# Chlamydomonas reinhardtii CHLRE_11g467535v5 Uncharacterized protein

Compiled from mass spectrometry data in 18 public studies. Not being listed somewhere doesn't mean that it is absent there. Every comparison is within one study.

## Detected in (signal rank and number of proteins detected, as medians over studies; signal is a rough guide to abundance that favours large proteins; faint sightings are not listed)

* cultured cells — rank 480 of 2700 (15 studies, middle half 410 to 630)

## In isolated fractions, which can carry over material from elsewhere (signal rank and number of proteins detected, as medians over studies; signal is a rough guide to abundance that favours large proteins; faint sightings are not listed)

* cultured cells, thylakoid membranes — rank 120 of 1300 (1 study)
* cultured cells, membranes — rank 140 of 1800 (1 study)
* thylakoids, BN-PAGE gel region — rank 140 of 820 (1 study)
* cultured cells, thylakoids — rank 230 of 2200 (1 study)